# PLPBP – Pyridoxal phosphate homeostasis protein in Equus caballus

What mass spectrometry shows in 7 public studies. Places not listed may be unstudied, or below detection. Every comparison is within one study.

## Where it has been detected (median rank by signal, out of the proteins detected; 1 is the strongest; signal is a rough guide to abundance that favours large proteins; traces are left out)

- right ventricle	#930 of 4600 (1 study)
- right atrium	#910 of 3900 (2 studies, 860 to 950)
- left ventricle	#950 of 3600 (2 studies, 880 to 1000)
- left atrium	#880 of 3100 (3 studies, 380 to 990)
- myofibroblasts	#920 of 3200 (1 study)
- articular cartilage	#1100 of 3000 (1 study)
- endometrium	#960 of 2000 (1 study)
- superficial digital flexor tendon	#1600 of 4600 (1 study)
- common digital extensor tendon	#1700 of 3800 (1 study)
- deep digital flexor tendon	#1900 of 3900 (1 study)